Vaccinia virus Inhibitor of Apoptosis OPG037 (OPG037)

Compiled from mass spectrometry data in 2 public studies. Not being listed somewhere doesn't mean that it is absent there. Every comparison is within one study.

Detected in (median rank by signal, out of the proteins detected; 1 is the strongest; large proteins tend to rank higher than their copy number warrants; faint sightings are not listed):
* HFFF-TERT fibroblasts (Homo sapiens with Vaccinia virus)  rank 850 of 7200 (1 study)

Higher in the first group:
* vaccinia virus 4 h vs 18 h mock, in human HFFF-TERT fibroblasts: 4.4x (n=3)
* vaccinia virus 6 h vs 18 h mock, in human HFFF-TERT fibroblasts: 9x (n=3)
* vaccinia virus 8 h vs 18 h mock, in human HFFF-TERT fibroblasts: 11x (n=3)
* vaccinia virus 12 h vs 18 h mock, in human HFFF-TERT fibroblasts: 11x (n=3); this study has 2 more such comparisons
* vvDD-IL15 vaccinia virus infection vs mock, in human PANC-1 pancreatic carcinoma cells: 4.7x (n=4)
* vvDD-IL2 vaccinia virus infection vs mock, in human PANC-1 pancreatic carcinoma cells: 4.9x (n=4)

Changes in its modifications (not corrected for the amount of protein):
* S187 phosphorylation (P14356): vvDD-IL2 vaccinia virus infection vs mock, in human PANC-1 pancreatic carcinoma cells: 3.8x higher (n=4)